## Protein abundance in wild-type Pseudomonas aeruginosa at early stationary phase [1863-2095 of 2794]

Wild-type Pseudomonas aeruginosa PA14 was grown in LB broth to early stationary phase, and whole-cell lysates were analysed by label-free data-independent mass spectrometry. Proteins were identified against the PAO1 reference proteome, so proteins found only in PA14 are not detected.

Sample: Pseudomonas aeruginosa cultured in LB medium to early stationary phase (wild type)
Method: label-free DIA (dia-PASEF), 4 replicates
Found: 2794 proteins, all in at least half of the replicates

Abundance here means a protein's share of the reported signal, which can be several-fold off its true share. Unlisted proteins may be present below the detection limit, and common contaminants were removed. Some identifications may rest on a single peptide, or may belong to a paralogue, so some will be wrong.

1863. PA2667 Transcriptional regulator  68 ppm
1864. PA1027 aldehyde dehydrogenase (NAD(+))  68 ppm
1865. PA2695 DUF1615 domain-containing protein  68 ppm
1866. ispF 2-C-methyl-D-erythritol 2,4-cyclodiphosphate synthase  68 ppm
1867. coaD Phosphopantetheine adenylyltransferase  68 ppm
1868. coaC Coenzyme A biosynthesis bifunctional protein CoaBC  68 ppm
1869. PA2366 Uricase PuuD  68 ppm
1870. PA2817 Dehydrogenase  68 ppm
1871. PA3697 Flavohemoglobin expression-modulating QEGLA motif protein  68 ppm
1872. gcvH1 Glycine cleavage system H protein 1  67 ppm
1873. PA4769 Pyruvate dehydrogenase complex repressor  67 ppm
1874. PA4436 Probable transcriptional regulator  67 ppm
1875. selU tRNA 2-selenouridine synthase  67 ppm
1876. PA0586 SpoVR family protein  67 ppm
1877. PA0475 Probable transcriptional regulator  67 ppm
1878. modC Molybdenum import ATP-binding protein ModC  67 ppm
1879. polB DNA polymerase  67 ppm
1880. usg USG-1 protein homolog  67 ppm
1881. xerC Tyrosine recombinase XerC  67 ppm
1882. PA1158 histidine kinase  67 ppm
1883. PA1737 Probable 3-hydroxyacyl-CoA dehydrogenase  67 ppm
1884. PA0832 Metallo-beta-lactamase domain-containing protein  67 ppm
1885. rlmG Ribosomal RNA large subunit methyltransferase G  67 ppm
1886. nalD NalD  66 ppm
1887. lasB Elastase  66 ppm
1888. pelB PelB  66 ppm
1889. tonB3 TonB3  66 ppm
1890. atuR Repressor of atu genes  66 ppm
1891. PA4579 DUF4105 domain-containing protein  66 ppm
1892. cmoM tRNA 5-carboxymethoxyuridine methyltransferase  66 ppm
1893. wapR Alpha-1,3-rhamnosyltransferase WapR  66 ppm
1894. pilB Type IV pilus assembly ATPase PilB  66 ppm
1895. PA3433 Probable transcriptional regulator  66 ppm
1896. PA3052 Uncharacterized protein  66 ppm
1897. PA0317 FAD-binding PCMH-type domain-containing protein  66 ppm
1898. PA4320 Protein-glutamine gamma-glutamyltransferase-like C-terminal domain-containing protein  66 ppm
1899. PA2801 Acyl-CoA thioesterase  66 ppm
1900. recR Recombination protein RecR  66 ppm
1901. PA2659 PepSY domain-containing protein  66 ppm
1902. smpB SsrA-binding protein  66 ppm
1903. PA0575 Bifunctional diguanylate cyclase/phosphodiesterase  66 ppm
1904. PA3839 Probable sodium:sulfate symporter  65 ppm
1905. PA4111 Ribosomal protein S3AE  65 ppm
1906. PA5309 Probable oxidoreductase  65 ppm
1907. pyrH Uridylate kinase  65 ppm
1908. PA3860 Probable AMP-binding enzyme  65 ppm
1909. PA1644 Flavin reductase like domain-containing protein  65 ppm
1910. PA0391 Dynamin N-terminal domain-containing protein  65 ppm
1911. PA3883 Probable short-chain dehydrogenase  65 ppm
1912. recG ATP-dependent DNA helicase RecG  65 ppm
1913. gdhA Glutamate dehydrogenase  65 ppm
1914. ureC Urease subunit alpha  65 ppm
1915. cspD Cold shock-like protein CspD  65 ppm
1916. PA5061 Poly(3-hydroxyalkanoate) granule-associated protein PhaI  65 ppm
1917. PA2535 Probable oxidoreductase  65 ppm
1918. wbpW mannose-1-phosphate guanylyltransferase  65 ppm
1919. nhaP Na(+)/H(+) antiporter NhaP  65 ppm
1920. PA3427 Probable short-chain dehydrogenase  65 ppm
1921. PA3886 TIGR01459 family HAD-type hydrolase  65 ppm
1922. PA1203 Peroxiredoxin  64 ppm
1923. tpx Thiol peroxidase  64 ppm
1924. chpB protein-glutamate methylesterase  64 ppm
1925. PA2449 HTH-type transcriptional regulatory protein TyrR  64 ppm
1926. PA3535 Probable serine protease  64 ppm
1927. rlmN Dual-specificity RNA methyltransferase RlmN  64 ppm
1928. PA3128 Probable short-chain dehydrogenase  64 ppm
1929. PA0816 Probable transcriptional regulator  64 ppm
1930. PA1734 Cytochrome c domain-containing protein  64 ppm
1931. PA2116 Putative hydro-lyase PA2116  63 ppm
1932. PA3259 Sel1 repeat family protein  63 ppm
1933. PA2271 Acetyltransferase PA2271  63 ppm
1934. hmuV Hemin import ATP-binding protein HmuV  63 ppm
1935. xcpX Type II secretion system protein K  63 ppm
1936. lpd3 Dihydrolipoyl dehydrogenase 3  63 ppm
1937. PA0876 Probable transcriptional regulator  63 ppm
1938. PA4010 Putative 3-methyladenine DNA glycosylase  63 ppm
1939. xerD Tyrosine recombinase XerD  63 ppm
1940. xdhB Xanthine dehydrogenase  63 ppm
1941. PA3009 ABC transporter ATP-binding protein  63 ppm
1942. glsA Glutaminase  63 ppm
1943. PA3710 Probable GMC-type oxidoreductase  63 ppm
1944. algQ Transcriptional regulatory protein AlgQ  63 ppm
1945. amiR Aliphatic amidase regulator  63 ppm
1946. PA3256 Probable oxidoreductase  63 ppm
1947. PA3748 HlyC/CorC family transporter  63 ppm
1948. PA1675 Smr domain-containing protein  63 ppm
1949. cca Multifunctional CCA protein  63 ppm
1950. speD S-adenosylmethionine decarboxylase proenzyme  63 ppm
1951. PA2033 FAD-binding FR-type domain-containing protein  63 ppm
1952. aph Aminoglycoside 3'-phosphotransferase  62 ppm
1953. PA4353 ACP phosphodiesterase  62 ppm
1954. PA2127 Phosphoadenosine phosphosulphate reductase domain-containing protein  62 ppm
1955. PA0542 DUF1090 domain-containing protein  62 ppm
1956. PA3140 Helix-hairpin-helix DNA-binding motif class 1 domain-containing protein  62 ppm
1957. rimK Probable alpha-L-glutamate ligase  62 ppm
1958. PA0623 Probable bacteriophage protein  62 ppm
1959. PA0305 Penicillin acylase family protein  62 ppm
1960. lgt Phosphatidylglycerol--prolipoprotein diacylglyceryl transferase  62 ppm
1961. PA0922 Transcriptional regulator  62 ppm
1962. aruH Arginine--pyruvate transaminase AruH  61 ppm
1963. PA1877 Probable secretion protein  61 ppm
1964. PA5545 C4-dicarboxylate ABC transporter  61 ppm
1965. PA3931 Methionine ABC transporter substrate-binding protein  61 ppm
1966. PA1171 Probable transglycolase  61 ppm
1967. PA2718 HTH-type transcriptional regulator CueR  61 ppm
1968. PA5333 DUF4870 domain-containing protein  61 ppm
1969. PA1123 PA1123-like domain-containing protein  61 ppm
1970. PA2021 DUF3203 family protein  61 ppm
1971. PA4157 Probable transcriptional regulator  61 ppm
1972. rbsC Membrane protein component of ABC ribose transporter  61 ppm
1973. PA3674 Lipoprotein  60 ppm
1974. PA4698 YqcC-like domain-containing protein  60 ppm
1975. aguB N-carbamoylputrescine amidohydrolase  60 ppm
1976. PA2867 Probable chemotaxis transducer  60 ppm
1977. PA2728 Uncharacterized protein  60 ppm
1978. PA4948 tRNA threonylcarbamoyladenosine biosynthesis protein TsaE  60 ppm
1979. rtcR Transcriptional regulator RtcR  60 ppm
1980. clsA Cardiolipin synthase A  60 ppm
1981. PA2762 (S)-ureidoglycine aminohydrolase cupin domain-containing protein  60 ppm
1982. PA1500 Probable oxidoreductase  59 ppm
1983. PA2177 histidine kinase  59 ppm
1984. nirD Siroheme decarboxylase NirD subunit  59 ppm
1985. PA0449 HotDog ACOT-type domain-containing protein  59 ppm
1986. metXS Homoserine O-succinyltransferase  59 ppm
1987. PA3416 Probable pyruvate dehydrogenase E1 component, beta chain  59 ppm
1988. tssC1 Type VI secretion system sheath protein TssC1  59 ppm
1989. PA3346 Probable two-component response regulator  59 ppm
1990. PA2180 Iron-containing redox enzyme family protein  59 ppm
1991. thiC Phosphomethylpyrimidine synthase  59 ppm
1992. glpK1 Glycerol kinase 1  59 ppm
1993. PA0959 HIT domain-containing protein  59 ppm
1994. PA0225 Probable transcriptional regulator  59 ppm
1995. recB RecBCD enzyme subunit RecB  59 ppm
1996. PA3578 Uncharacterized isomerase PA3578  59 ppm
1997. PA4503 Probable permease of ABC transporter  59 ppm
1998. dnaB Replicative DNA helicase  58 ppm
1999. pqsL Probable FAD-dependent monooxygenase  58 ppm
2000. pitA L-methionine sulfoximine/L-methionine sulfone acetyltransferase  58 ppm
2001. PA0167 Probable transcriptional regulator  58 ppm
2002. aprE Alkaline protease secretion protein AprE  58 ppm
2003. PA1243 histidine kinase  58 ppm
2004. PA0123 Probable transcriptional regulator  58 ppm
2005. dctA2 C4-dicarboxylate transport protein 2  58 ppm
2006. atuE Isohexenylglutaconyl-CoA hydratase  58 ppm
2007. PA2698 Probable hydrolase  58 ppm
2008. PA5248 Cytochrome c domain-containing protein  58 ppm
2009. nosL NosL protein  58 ppm
2010. PA1640 PNPLA domain-containing protein  58 ppm
2011. PA1944 ATP-grasp domain-containing protein  58 ppm
2012. PA2534 Probable transcriptional regulator  58 ppm
2013. PA1759 Probable transcriptional regulator  58 ppm
2014. PA5456 Glycosyltransferase  58 ppm
2015. PA3630 Probable transcriptional regulator  58 ppm
2016. xcpR Type II secretion system protein E  58 ppm
2017. sltB1 Soluble lytic transglycosylase B  57 ppm
2018. PA3025 Probable FAD-dependent glycerol-3-phosphate dehydrogenase  57 ppm
2019. PA2448 Amidohydrolase 3 domain-containing protein  57 ppm
2020. hemD Uroporphyrinogen-III synthase  57 ppm
2021. glcC Transcriptional regulator GlcC  57 ppm
2022. pcpS Enterobactin synthase component D  57 ppm
2023. cyaY Iron-sulfur cluster assembly protein CyaY  57 ppm
2024. PA3838 Probable ATP-binding component of ABC transporter  57 ppm
2025. PA2525 Probable outer membrane protein  57 ppm
2026. PA0747 Probable aldehyde dehydrogenase  57 ppm
2027. trmD tRNA (guanine-N(1)-)-methyltransferase  56 ppm
2028. PA4832 Probable short-chain dehydrogenase  56 ppm
2029. PA3212 Probable ATP-binding component of ABC transporter  56 ppm
2030. PA3131 2-dehydro-3-deoxy-phosphogluconate aldolase  56 ppm
2031. PA1063 Uncharacterized protein  56 ppm
2032. rhlR HTH-type quorum-sensing regulator RhlR  56 ppm
2033. PA3995 Probable transcriptional regulator  56 ppm
2034. PA4391 DUF481 domain-containing protein  56 ppm
2035. PA0250 CBS domain-containing protein  56 ppm
2036. PA1343 Sn-glycerol-3-phosphate transporter  56 ppm
2037. PA0158 Probable Resistance-Nodulation-Cell Division (RND) efflux transporter  56 ppm
2038. thiO Glycine oxidase  56 ppm
2039. PA2162 Probable glycosyl hydrolase  56 ppm
2040. PA2756 3-isopropylmalate dehydratase large subunit  56 ppm
2041. ruvB Holliday junction branch migration complex subunit RuvB  56 ppm
2042. PA0370 Ribosomal RNA small subunit methyltransferase D  56 ppm
2043. ubiX Flavin prenyltransferase UbiX  55 ppm
2044. codA Cytosine deaminase  55 ppm
2045. PA0217 Probable transcriptional regulator  55 ppm
2046. queF NADPH-dependent 7-cyano-7-deazaguanine reductase  55 ppm
2047. potA Spermidine/putrescine import ATP-binding protein PotA  55 ppm
2048. PA3670 Uncharacterized protein  55 ppm
2049. pilI Protein PilI  55 ppm
2050. PA1728 Regulator of ribonuclease activity B domain-containing protein  55 ppm
2051. PA4523 DUF1631 domain-containing protein  55 ppm
2052. ftsB Cell division protein FtsB  55 ppm
2053. PA5148 Probable Fe(2+)-trafficking protein  54 ppm
2054. PA3696 TIGR00266 family protein  54 ppm
2055. hemH Ferrochelatase  54 ppm
2056. mltD Membrane-bound lytic murein transglycosylase D  54 ppm
2057. cpg2 Carboxypeptidase G2  54 ppm
2058. PA2909 Cobalt-precorrin-6A reductase  54 ppm
2059. PA3206 histidine kinase  54 ppm
2060. PA5474 Probable metalloprotease  54 ppm
2061. glmS Glutamine--fructose-6-phosphate aminotransferase [isomerizing]  54 ppm
2062. PA0319 DNA-binding protein  54 ppm
2063. sbcC Nuclease SbcCD subunit C  54 ppm
2064. purU1 Formyltetrahydrofolate deformylase  54 ppm
2065. gtdA Gentisate 1,2-dioxygenase  53 ppm
2066. PA2321 Gluconokinase  53 ppm
2067. murB UDP-N-acetylenolpyruvoylglucosamine reductase  53 ppm
2068. PA4929 GGDEF domain-containing protein  53 ppm
2069. PA1870 Phosphotransferase system, HPr-related protein  53 ppm
2070. nirN Dihydro-heme d1 dehydrogenase  53 ppm
2071. lhpD Delta(1)-pyrroline-2-carboxylate/Delta(1)-piperideine-2-carboxylate reductase  53 ppm
2072. PA0125 Ribbon-helix-helix protein CopG domain-containing protein  53 ppm
2073. PA4223 Probable ATP-binding component of ABC transporter  53 ppm
2074. opdC Histidine porin OpdC  53 ppm
2075. azu Azurin  53 ppm
2076. PA5026 DUF4442 domain-containing protein  53 ppm
2077. PA3079 SSD domain-containing protein  53 ppm
2078. PA4497 Tripeptide-binding protein  53 ppm
2079. PA4327 Tetratricopeptide repeat protein  53 ppm
2080. PA1309 Probable transcriptional regulator  52 ppm
2081. PA1624 Uncharacterized protein PA1624  52 ppm
2082. pcaD Beta-ketoadipate enol-lactone hydrolase  52 ppm
2083. PA1487 ATP:glycerol 3-phosphotransferase  52 ppm
2084. PA1240 Probable enoyl-CoA hydratase/isomerase  52 ppm
2085. PA3026 FAD-binding PCMH-type domain-containing protein  52 ppm
2086. PA0384 Uncharacterized protein  52 ppm
2087. PA2414 L-sorbosone dehydrogenase  52 ppm
2088. PA0394 Pyridoxal phosphate homeostasis protein  52 ppm
2089. cynR Transcriptional regulator CynR  52 ppm
2090. tatB Sec-independent protein translocase protein TatB  52 ppm
2091. PA4955 HDOD domain-containing protein  52 ppm
2092. rnd Ribonuclease D  51 ppm
2093. coxB Cytochrome c oxidase subunit 2  51 ppm
2094. PA1333 Lipoprotein  51 ppm
2095. ambD AmbD  51 ppm